Small ribosomal subunit protein uS5 (rpsE), Francisella tularensis

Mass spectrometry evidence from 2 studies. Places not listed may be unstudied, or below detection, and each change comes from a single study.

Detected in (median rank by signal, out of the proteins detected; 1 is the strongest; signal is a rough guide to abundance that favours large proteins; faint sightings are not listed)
* cultured cells | #31 of 1300 (1 study)

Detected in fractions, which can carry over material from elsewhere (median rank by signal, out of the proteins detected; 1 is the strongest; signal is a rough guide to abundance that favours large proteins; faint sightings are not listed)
* cultured cells, membranes | #27 of 1100 (1 study)

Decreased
* lpxD1 null mutant vs wild type, both at 21 °C — membrane-enriched fraction of Francisella tularensis subsp. novicida U112 cultures — 1.8-fold (n=3)
* lpxD1 null mutant vs wild type, both at 25 °C — membrane-enriched fraction of Francisella tularensis subsp. novicida U112 cultures — 1.7-fold (n=3)